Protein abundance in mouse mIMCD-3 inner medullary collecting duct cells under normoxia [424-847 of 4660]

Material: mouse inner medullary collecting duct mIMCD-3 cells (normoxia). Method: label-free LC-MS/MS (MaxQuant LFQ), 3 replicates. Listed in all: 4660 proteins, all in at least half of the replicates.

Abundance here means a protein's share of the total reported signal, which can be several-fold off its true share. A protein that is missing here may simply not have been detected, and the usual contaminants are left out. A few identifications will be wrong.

Gene,Share (%)
Psmd1,0.055
Lad1,0.055
Gnai2,0.054
Gart,0.054
Alyref,0.054
Clic1,0.054
Krt19,0.054
Ezr,0.054
S100a10,0.053
Pdlim7,0.053
Eif3f,0.053
Cdk1,0.053
Tra2b,0.053
Eif4b,0.052
Rps24,0.052
Kif5b,0.052
Srsf6,0.052
Actg1,0.052
Rps26,0.052
Txndc5,0.052
Psma7,0.051
Mthfd1l,0.051
Arpc1b,0.051
Rpl36a,0.051
Xrn2,0.051
Nop2,0.051
Capza1,0.051
Pycr2,0.051
Csde1,0.051
Psmd2,0.051
Por,0.051
Taldo1,0.05
Raly,0.05
Psmc1,0.05
Snrpb/Snrpn,0.05
Nolc1,0.05
Impdh2,0.05
Caprin1,0.05
Gpd2,0.05
Smc4,0.05
Sf3a1,0.05
H2az2/H2az1,0.049
Syne2,0.049
Safb,0.049
Krt7,0.049
Rpl37a,0.049
Canx,0.049
Uqcrc2,0.049
Pebp1,0.049
Etfb,0.049
Nup98,0.049
Polr2a,0.049
Ppid,0.049
Psma6,0.049
Mdh1,0.049
Slc25a4,0.048
Rps27,0.048
Snu13,0.048
Tjp2,0.048
Eif1,0.048
Ssrp1,0.048
Ppp1r12a,0.048
Esd,0.048
Actr2,0.048
Coro1b,0.048
Rhoa,0.047
Sf1,0.047
Asns,0.047
Basp1,0.047
Cand1,0.047
Oat,0.047
Lmnb2,0.047
Acin1,0.047
Eif6,0.046
Abcb6,0.046
Snrpd1,0.046
Eppk1,0.046
Rab1a,0.046
Eif2a,0.046
Hadhb,0.046
Pfkl,0.046
Cnpy2,0.046
Mta2,0.046
Vdac2,0.046
Usp5,0.046
Ppib,0.045
Dbn1,0.045
Dpysl2,0.045
Ctnnd1,0.045
Tpt1,0.045
Polr2b,0.045
Dkc1,0.045
Ppp2ca,0.044
Rps15,0.044
Cap1,0.044
Eif4h,0.044
Khdrbs1,0.044
Dek,0.044
Tnpo1,0.043
Csrp1,0.043
Acads,0.043
Hsd17b4,0.043
Sf3a3,0.043
Lpp,0.043
Psmc3,0.043
Pgd,0.043
Larp7,0.043
Nsun2,0.043
Ubap2l,0.043
Egfr,0.043
Smc2,0.043
Ppa1,0.042
Rrbp1,0.042
Hadh,0.042
Btf3,0.042
Hk1,0.042
Prdx5,0.042
Aldh2,0.042
Rab11b,0.042
Capzb,0.042
Txnrd1,0.042
Cnn3,0.042
Cgn,0.042
Ipo5,0.041
Prdx6,0.041
Bub3,0.041
Cbx5,0.041
Psmd3,0.041
Srsf10,0.041
Gnb1,0.041
Gsr,0.04
Snrnp70,0.04
Arhgef2,0.04
Ddx42,0.04
Lap3,0.04
Cox4i1,0.04
Cdc42,0.04
Adh5,0.04
Psmb6,0.04
Suclg1,0.04
Plxnb2,0.04
Cox5a,0.04
Cttn,0.04
Ugdh,0.039
Prpf6,0.039
Luc7l2,0.039
Nap1l1,0.039
Hp1bp3,0.039
Actr1a,0.039
Myo1b,0.039
Pdcd6ip,0.039
Uso1,0.039
Srrt,0.039
Map1b,0.039
Ubtf,0.038
Idh3a,0.038
Vat1,0.038
Mapre1,0.038
Ddx46,0.038
Atp5pd,0.038
Ehd1,0.038
Stmn1,0.038
Lta4h,0.038
Rangap1,0.038
Rpl34,0.038
Hcfc1,0.038
Uba2,0.038
Pdha1,0.038
Psmd13,0.037
Tcerg1,0.037
Psip1,0.037
Puf60,0.037
Psma5,0.037
Pspc1,0.037
Ablim1,0.037
Eif3e,0.037
Mif,0.037
Qars1,0.037
Rtn4,0.037
Psma2,0.036
G6pdx,0.036
Nup155,0.036
Nxf1,0.036
Chchd3,0.036
Septin9,0.036
Ilf3,0.036
U2af2,0.036
Pds5b,0.036
Arcn1,0.036
Tpx2,0.036
Prep,0.036
Txnl1,0.035
Thop1,0.035
Fubp3,0.035
Dctn2,0.035
Cdc5l,0.035
Prdx4,0.035
Ctsd,0.035
Ccar1,0.035
Nup93,0.035
Snrnp40,0.035
Nmt1,0.035
Grpel1,0.035
Ndufs1,0.035
Dctn1,0.035
Eif2s2,0.034
Banf1,0.034
Ttll12,0.034
Lyar,0.034
Pnn,0.034
Strap,0.034
Tnks1bp1,0.034
Fen1,0.034
Copb1,0.034
Psma3,0.034
Snrpa1,0.034
Kif11,0.034
Pak2,0.034
Utrn,0.034
Supt5h,0.033
Got1,0.033
Hnrnpll,0.033
Eif5,0.033
Mtrex,0.033
Eif3h,0.033
Psmd4,0.033
Kpna2,0.033
Anp32e,0.033
Pabpn1,0.033
Wars1,0.033
G3bp2,0.033
Psmd6,0.033
Cbx1,0.033
Hdac1,0.033
Ctnnb1,0.033
Rab14,0.033
H3c1,0.033
Prdx3,0.033
Stoml2,0.032
Capn2,0.032
Sec31a,0.032
Eif5b,0.032
Fxr2,0.032
Rcc1,0.032
Nup153,0.032
Actl6a,0.032
Rac1/Rac3/Rac2,0.032
Gnas,0.032
Ankfy1,0.032
Prmt1,0.032
Fhl2,0.032
Abce1,0.032
Umps,0.032
Zyx,0.031
Metap1,0.031
Gtf2i,0.031
Ddx23,0.031
Tubb2b,0.031
Rbm25,0.031
Ap2a2,0.031
Npepps,0.031
Rad50,0.031
Snw1,0.031
Cat,0.031
Srsf5,0.031
Ppm1g,0.031
Fau,0.031
Atp6v1a,0.031
U2af1,0.031
Gls,0.03
Celf1,0.03
Edc4,0.03
Nap1l4,0.03
Rpl35a,0.03
Jup,0.03
Pmpcb,0.03
Anp32a,0.03
Rbm39,0.03
Oxct1,0.03
Rab1b,0.03
Tubb6,0.03
Acadm,0.03
Metap2,0.03
Rps28,0.03
Nsfl1c,0.029
Xpo1,0.029
Api5,0.029
Zfr,0.029
Eif4g2,0.029
Mdc1,0.029
Anxa6,0.029
Pacsin2,0.029
Rnh1,0.029
Nherf1,0.029
Cox6a1,0.029
Usp14,0.029
Fabp5,0.029
Dguok,0.029
Arpc2,0.029
Ybx3,0.028
Rpl22l1,0.028
Calu,0.028
Rab7a,0.028
Txn,0.028
Adsl,0.028
Rap1b,0.028
Dlat,0.028
Mapk1,0.028
Farsb,0.028
Fh,0.028
Ptrh2,0.028
Cops4,0.028
Prrc2c,0.028
Serpinb6,0.028
Pdhb,0.028
Samhd1,0.028
Myl12a,0.028
Map4,0.028
Hnrnpdl,0.027
Mtco2,0.027
Pmpca,0.027
Anxa4,0.027
Dynll1,0.027
Dstn,0.027
Tra2a,0.027
Iars2,0.027
Lig1,0.027
Atad2,0.027
Pdcd11,0.027
Abcf2,0.027
Rpn2,0.027
P4ha1,0.027
Smarcc2,0.027
Ilf2,0.027
Psma4,0.027
Srp72,0.027
Sae1,0.026
Copg1,0.026
Atp5pb,0.026
Tsfm,0.026
Smtn,0.026
Afdn,0.026
Gfm1,0.026
Gsn,0.026
Snrpf,0.026
Eif3g,0.026
Vps35,0.026
Nudt21,0.026
Cpsf6,0.026
Psmd7,0.026
Igf2r,0.026
FAM120A,0.026
Ddx6,0.026
Uqcrh,0.026
Hmox2,0.026
Fip1l1,0.026
Ctps1,0.026
Sfn,0.026
Dync1i2,0.026
Cpsf2,0.026
Psme3,0.026
Atxn2l,0.026
Sart3,0.026
Slc25a24,0.026
Pdap1,0.026
Csnk2b,0.026
Igf2bp1,0.025
Ccdc47,0.025
Tp53bp1,0.025
Son,0.025
Stard13,0.025
Acot2,0.025
Klhl7,0.025
Ap2m1,0.025
Nup133,0.025
Cryab,0.025
Plrg1,0.025
Psmb1,0.025
Dnaja1,0.025
Cox6c,0.025
Rnps1,0.025
Copb2,0.025
Supt6h,0.025
Adss2,0.025
Dlst,0.025
Cacybp,0.025
Get3,0.025
Ctcf,0.025
Nat10,0.025
Pdlim5,0.025
Sgpl1,0.025
Aifm1,0.024
Nup50,0.024
Apex1,0.024
Eif3j1/Eif3j2,0.024
Ckap5,0.024
Sun2,0.024
Cdv3,0.024
Otub1,0.024
Hspa4l,0.024
Hnrnpr,0.024
Rnf213,0.024
Sf3a2,0.024
Sart1,0.024
Smarca4,0.024
Park7,0.024
Mtdh,0.024
Pds5a,0.024
Xpnpep1,0.024
Acot9/Acot10,0.024
Nup214,0.024
Hsd17b12,0.024
Prpf4,0.024
Nomo1,0.024
Abcf1,0.024
Ppa2,0.024
Poldip3,0.024
Ndufv1,0.024
Hells,0.024
Sec23b,0.023
Dis3,0.023
Nipsnap1,0.023
Acat1,0.023
Psmd14,0.023